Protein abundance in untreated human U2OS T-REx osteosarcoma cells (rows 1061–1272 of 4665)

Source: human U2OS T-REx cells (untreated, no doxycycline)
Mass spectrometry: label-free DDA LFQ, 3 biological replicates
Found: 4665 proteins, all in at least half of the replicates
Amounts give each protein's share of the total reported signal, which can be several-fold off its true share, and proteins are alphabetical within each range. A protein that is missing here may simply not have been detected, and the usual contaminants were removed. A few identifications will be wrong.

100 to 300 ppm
AASDHPPT (L-aminoadipate-semialdehyde dehydrogenase-phosphopantetheinyl transferase) [Q9NRN7]; ABCF1 (ATP-binding cassette sub-family F member 1) [Q8NE71]; ACAA2 (3-ketoacyl-CoA thiolase, mitochondrial) [P42765]; ACADM (Medium-chain specific acyl-CoA dehydrogenase, mitochondrial) [P11310]; ACOT9 (Acyl-coenzyme A thioesterase 9, mitochondrial) [Q9Y305]; ACTB (Actin, cytoplasmic 1) [P60709]; ACTL6A (Actin-like protein 6A) [O96019]; ADSS2 (Adenylosuccinate synthetase isozyme 2) [P30520]; AIP (AH receptor-interacting protein) [O00170]; AK4 (Adenylate kinase 4, mitochondrial) [P27144]; ANP32E (Acidic leucine-rich nuclear phosphoprotein 32 family member E) [Q9BTT0]; ANXA8L1/ANXA8 (Annexin A8-like protein 1) [Q5VT79]; ARF4 (ADP-ribosylation factor 4) [P18085]; ATG3 (Ubiquitin-like-conjugating enzyme ATG3) [Q9NT62]; BAG6 (Large proline-rich protein BAG6) [P46379]; BAIAP2 (BAR/IMD domain-containing adapter protein 2) [Q9UQB8]; BCCIP (BRCA2 and CDKN1A-interacting protein) [Q9P287]; BOLA2 (BolA-like protein 2) [Q9H3K6]; BZW2 (eIF5-mimic protein 1) [Q9Y6E2]; CAT (Catalase) [P04040].
CBFB (Core-binding factor subunit beta) [Q13951]; CCDC6 (Coiled-coil domain-containing protein 6) [Q16204]; CD2AP (CD2-associated protein) [Q9Y5K6]; CDK2 (Cyclin-dependent kinase 2) [P24941]; CIAO1 (Probable cytosolic iron-sulfur protein assembly protein CIAO1) [O76071]; CNPY2 (Canopy FGF signaling regulator 2) [F8VXJ7]; COLGALT1 (Procollagen galactosyltransferase 1) [Q8NBJ5]; CRKL (Crk-like protein) [P46109]; CROCC (Rootletin) [Q5TZA2]; CUL4A (Cullin-4A) [Q13619]; CYB5A (Cytochrome b5) [P00167]; CYCS (Cytochrome c) [P99999]; CYP51A1 (Lanosterol 14-alpha demethylase) [Q16850]; DCTN3 (Dynactin subunit 3) [O75935]; DFFA (DNA fragmentation factor subunit alpha) [O00273]; DIABLO (Diablo IAP-binding mitochondrial protein) [Q9NR28]; DNAJB11 (DnaJ homolog subfamily B member 11) [Q9UBS4]; DNMT1 (DNA (cytosine-5)-methyltransferase 1) [P26358]; DPM1 (Dolichol-phosphate mannosyltransferase subunit 1) [O60762]; DRG1 (Developmentally-regulated GTP-binding protein 1) [Q9Y295].
DTYMK (Thymidylate kinase) [P23919]; DYNC1I2 (Cytoplasmic dynein 1 intermediate chain 2) [Q13409]; EDC4 (Enhancer of mRNA-decapping protein 4) [Q6P2E9]; EFHD2 (EF-hand domain-containing protein D2) [Q96C19]; EHD4 (EH domain-containing protein 4) [Q9H223]; EIF2B5 (Translation initiation factor eIF2B subunit epsilon) [Q13144]; EIF2S2 (Eukaryotic translation initiation factor 2 subunit 2) [P20042]; EIF3K (Eukaryotic translation initiation factor 3 subunit K) [Q9UBQ5]; EMC1 (ER membrane protein complex subunit 1) [Q8N766]; FADS2 (Acyl-CoA 6-desaturase) [O95864]; FAM98B (Protein FAM98B) [Q52LJ0]; FAU (Ubiquitin-like FUBI-ribosomal protein eS30 fusion protein) [P62861]; FOXK1 (Forkhead box protein K1) [P85037]; GALNT2 (Polypeptide N-acetylgalactosaminyltransferase 2) [Q10471]; GATD3 (Glutamine amidotransferase-like class 1 domain-containing protein 3, mitochondrial) [P0DPI2]; GGCT (Gamma-glutamylcyclotransferase) [O75223]; GINS4 (DNA replication complex GINS protein SLD5) [Q9BRT9]; H1-0 (Histone H1.0) [P07305]; H2AZ2/H2AZ1 (Histone H2A.V) [Q71UI9]; HIP1R (Huntingtin-interacting protein 1-related protein) [O75146].
HMGB3 (High mobility group protein B3) [O15347]; IDH3B (Isocitrate dehydrogenase [NAD] subunit beta, mitochondrial) [O43837]; ILF2 (Interleukin enhancer-binding factor 2) [Q12905]; IST1 (IST1 homolog) [P53990]; KLC1 (Kinesin light chain 1) [Q07866]; LAMP1 (Lysosome-associated membrane glycoprotein 1) [P11279]; LIG1 (DNA ligase 1) [P18858]; LMAN1 (Protein ERGIC-53) [P49257]; LRPAP1 (Alpha-2-macroglobulin receptor-associated protein) [P30533]; LSS (Lanosterol synthase) [P48449]; MACF1 (Microtubule-actin cross-linking factor 1, isoforms 1/2/3/4/5) [Q9UPN3]; MAP1B (Microtubule-associated protein 1B) [P46821]; MAT2B (Methionine adenosyltransferase 2 subunit beta) [Q9NZL9]; MPST (3-mercaptopyruvate sulfurtransferase) [P25325]; MTA2 (Metastasis-associated protein MTA2) [O94776]; NAA10 (N-alpha-acetyltransferase 10) [P41227]; NAPA (Alpha-soluble NSF attachment protein) [P54920]; NAPG (Gamma-soluble NSF attachment protein) [Q99747]; NDRG1 (Protein NDRG1) [Q92597]; NDRG3 (Protein NDRG3) [Q9UGV2].
NHERF1 (Na(+)/H(+) exchange regulatory cofactor NHE-RF1) [O14745]; NRBP1 (Nuclear receptor-binding protein) [Q9UHY1]; PES1 (Pescadillo homolog) [O00541]; PGM2 (Phosphopentomutase) [Q96G03]; PLXNB2 (Plexin-B2) [O15031]; PMPCB (Mitochondrial-processing peptidase subunit beta) [O75439]; POLA1 (DNA polymerase alpha catalytic subunit) [P09884]; POLD1 (DNA polymerase delta catalytic subunit) [P28340]; PPP1R7 (Protein phosphatase 1 regulatory subunit 7) [Q15435]; PPP2R5E (Serine/threonine-protein phosphatase 2A 56 kDa regulatory subunit epsilon isoform) [Q16537]; PPP4R1 (Serine/threonine-protein phosphatase 4 regulatory subunit 1) [Q8TF05]; PPP5C (Serine/threonine-protein phosphatase 5) [P53041]; PPP6C (Serine/threonine-protein phosphatase 6 catalytic subunit) [O00743]; PRKAR2A (cAMP-dependent protein kinase type II-alpha regulatory subunit) [P13861]; PRRC1 (Protein PRRC1) [Q96M27]; PSAT1 (Phosphoserine aminotransferase) [Q9Y617]; PTGES2 (Prostaglandin E synthase 2) [Q9H7Z7]; PTPN23 (Tyrosine-protein phosphatase non-receptor type 23) [Q9H3S7]; RAB14 (Ras-related protein Rab-14) [P61106]; RANBP2 (E3 SUMO-protein ligase RanBP2) [P49792].
RBM12 (RNA-binding protein 12) [Q9NTZ6]; REEP5 (Receptor expression-enhancing protein 5) [Q00765]; REPS1 (RalBP1-associated Eps domain-containing protein 1) [Q96D71]; RFC2 (Replication factor C subunit 2) [P35250]; RFC4 (Replication factor C subunit 4) [P35249]; RFC5 (Replication factor C subunit 5) [P40937]; RPA3 (Replication protein A 14 kDa subunit) [P35244]; RPE (Ribulose-phosphate 3-epimerase) [Q96AT9]; RPL22L1 (Ribosomal protein eL22-like) [Q6P5R6]; RPS6KA1 (Ribosomal protein S6 kinase alpha-1) [Q15418]; RSL1D1 (Ribosomal L1 domain-containing protein 1) [O76021]; SART3 (Spliceosome associated factor 3, U4/U6 recycling protein) [Q15020]; SCP2 (Sterol carrier protein 2) [P22307]; SEC13 (Protein SEC13 homolog) [P55735]; SEPHS1 (Selenide, water dikinase 1) [P49903]; SEPTIN10 (Septin-10) [Q9P0V9]; SLC1A5 (Neutral amino acid transporter B(0)) [Q15758]; SMARCC2 (SWI/SNF complex subunit SMARCC2) [Q8TAQ2]; SNRPA1 (U2 small nuclear ribonucleoprotein A') [P09661]; SNRPD3 (Small nuclear ribonucleoprotein Sm D3) [P62318].
SPAG5 (Sperm-associated antigen 5) [Q96R06]; SRPRA (Signal recognition particle receptor subunit alpha) [P08240]; SRPRB (Signal recognition particle receptor subunit beta) [Q9Y5M8]; SRSF1 (Serine/arginine-rich splicing factor 1) [Q07955]; STRBP (Spermatid perinuclear RNA-binding protein) [Q96SI9]; SUCLG2 (Succinate--CoA ligase [GDP-forming] subunit beta, mitochondrial) [Q96I99]; TCOF1 (Treacle protein) [Q13428]; TKFC (Triokinase/FMN cyclase) [Q3LXA3]; TNS3 (Tensin-3) [Q68CZ2]; TRIO (Triple functional domain protein) [O75962]; TRMT10C (tRNA methyltransferase 10 homolog C) [Q7L0Y3]; TXNDC17 (Thioredoxin domain-containing protein 17) [Q9BRA2]; U2AF1/U2AF1L4 (Splicing factor U2AF 35 kDa subunit) [Q01081]; UBAP2L (Ubiquitin-associated protein 2-like) [Q14157]; UBE2O ((E3-independent) E2 ubiquitin-conjugating enzyme) [Q9C0C9]; USP11 (Ubiquitin carboxyl-terminal hydrolase 11) [P51784]; USP47 (Ubiquitin carboxyl-terminal hydrolase 47) [Q96K76]; WDR12 (Ribosome biogenesis protein WDR12) [Q9GZL7]; WDR77 (Methylosome protein WDR77) [Q9BQA1]; WDR82 (WD repeat-containing protein 82) [Q6UXN9].
XPO5 (Exportin-5) [Q9HAV4]; ZWINT (Outer kinetochore KNL1 complex subunit ZWINT) [O95229].

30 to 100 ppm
AARSD1 (Alanyl-tRNA editing protein Aarsd1) [Q9BTE6]; ACP1 (Low molecular weight phosphotyrosine protein phosphatase) [P24666]; APOL2 (Apolipoprotein L2) [Q9BQE5]; ATP6V1C1 (V-type proton ATPase subunit C 1) [P21283]; ATP6V1E1 (V-type proton ATPase subunit E 1) [P36543]; BMS1 (Ribosome biogenesis protein BMS1 homolog) [Q14692]; CAMK2G (Calcium/calmodulin-dependent protein kinase type II subunit gamma) [Q13555]; CAP2 (Adenylyl cyclase-associated protein 2) [P40123]; CARHSP1 (Calcium-regulated heat-stable protein 1) [Q9Y2V2]; CCAR1 (Cell division cycle and apoptosis regulator protein 1) [Q8IX12]; CHCHD2/CHCHD2P9 (Coiled-coil-helix-coiled-coil-helix domain-containing protein 2) [Q9Y6H1]; CKS2 (Cyclin-dependent kinases regulatory subunit 2) [P33552]; COPS5 (COP9 signalosome complex subunit 5) [Q92905]; COPS6 (COP9 signalosome complex subunit 6) [Q7L5N1]; DCTN4 (Dynactin subunit 4) [Q9UJW0]; DCTPP1 (dCTP pyrophosphatase 1) [Q9H773]; DDX20 (Probable ATP-dependent RNA helicase DDX20) [Q9UHI6]; DDX42 (ATP-dependent RNA helicase DDX42) [Q86XP3]; DECR1 (2,4-dienoyl-CoA reductase [(3E)-enoyl-CoA-producing], mitochondrial) [Q16698]; DUSP3 (Dual specificity protein phosphatase 3) [P51452]; ECI1 (Enoyl-CoA delta isomerase 1, mitochondrial) [P42126]; EEA1 (Early endosome antigen 1) [Q15075]; ERLIN1 (Erlin-1) [O75477]; FAM136A (Protein FAM136A) [Q96C01]; FDFT1 (Squalene synthase) [P37268]; GAA (Lysosomal alpha-glucosidase) [P10253].
GLG1 (Golgi apparatus protein 1) [Q92896]; GMPPB (Mannose-1-phosphate guanylyltransferase catalytic subunit beta) [Q9Y5P6]; GSN (Gelsolin) [P06396]; HMOX2 (Heme oxygenase 2) [P30519]; IMPA1 (Inositol monophosphatase 1) [P29218]; LBR (Delta(14)-sterol reductase LBR) [Q14739]; LMAN2 (Vesicular integral-membrane protein VIP36) [Q12907]; LSM2 (U6 snRNA-associated Sm-like protein LSm2) [Q9Y333]; MCMBP (Mini-chromosome maintenance complex-binding protein) [Q9BTE3]; MRPS27 (Small ribosomal subunit protein mS27) [Q92552]; MRPS9 (Small ribosomal subunit protein uS9m) [P82933]; NAA50 (N-alpha-acetyltransferase 50) [Q9GZZ1]; NAGK (N-acetyl-D-glucosamine kinase) [Q9UJ70]; NDUFB5 (NADH dehydrogenase [ubiquinone] 1 beta subcomplex subunit 5, mitochondrial) [O43674]; NIT2 (Omega-amidase NIT2) [Q9NQR4]; NMT1 (Glycylpeptide N-tetradecanoyltransferase 1) [P30419]; NOMO1/NOMO3 (BOS complex subunit NOMO1) [Q15155]; NOP2 (28S rRNA (cytosine(4447)-C(5))-methyltransferase) [P46087]; NSDHL (Sterol-4-alpha-carboxylate 3-dehydrogenase, decarboxylating) [Q15738]; NUP155 (Nuclear pore complex protein Nup155) [O75694]; OPA1 (Dynamin-like GTPase OPA1, mitochondrial) [O60313]; PDGFRB (Platelet-derived growth factor receptor beta) [P09619]; PLCB3 (1-phosphatidylinositol 4,5-bisphosphate phosphodiesterase beta-3) [Q01970]; POFUT1 (GDP-fucose protein O-fucosyltransferase 1) [Q9H488]; PPIH (Peptidyl-prolyl cis-trans isomerase H) [O43447]; PPP1R13L (RelA-associated inhibitor) [Q8WUF5].
PRKCA (Protein kinase C alpha type) [P17252]; RBM25 (RNA-binding protein 25) [P49756]; RPS27 (Small ribosomal subunit protein eS27) [P42677]; S100A6 (Protein S100-A6) [P06703]; SLC25A13 (Electrogenic aspartate/glutamate antiporter SLC25A13, mitochondrial) [Q9UJS0]; SNRNP70 (U1 small nuclear ribonucleoprotein 70 kDa) [P08621]; SNRPF (Small nuclear ribonucleoprotein F) [P62306]; SPC24 (Kinetochore protein Spc24) [Q8NBT2]; SSR4 (Translocon-associated protein subunit delta) [P51571]; SWAP70 (Switch-associated protein 70) [Q9UH65]; TP53I3 (Quinone oxidoreductase PIG3) [Q53FA7]; UCHL3 (Ubiquitin carboxyl-terminal hydrolase isozyme L3) [P15374]; UFD1 (Ubiquitin recognition factor in ER-associated degradation protein 1) [Q92890]; UFM1 (Ubiquitin-fold modifier 1) [P61960]; VPS26A (Vacuolar protein sorting-associated protein 26A) [O75436]; YBX3 (Y-box-binding protein 3) [P16989]; YKT6 (Synaptobrevin homolog YKT6) [O15498]; ZMPSTE24 (CAAX prenyl protease 1 homolog) [O75844].